LOC100036838 protein (brd3), Xenopus laevis

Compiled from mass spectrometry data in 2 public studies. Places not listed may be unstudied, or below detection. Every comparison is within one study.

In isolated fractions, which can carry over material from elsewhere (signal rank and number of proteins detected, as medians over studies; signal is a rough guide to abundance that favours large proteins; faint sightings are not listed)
• egg extract, chromatin [rank 190 of 1200 (1 study)]

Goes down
• sperm chromatin re-isolated from Xenopus laevis egg extract | UV-C irradiated DNA vs untreated DNA | 5.1x (n=4)
• chromatin-bound proteins from sperm chromatin incubated in Xenopus laevis egg extract | Polk depletion vs mock depletion, on UV-C treated sperm chromatin | 1.5x (n=4)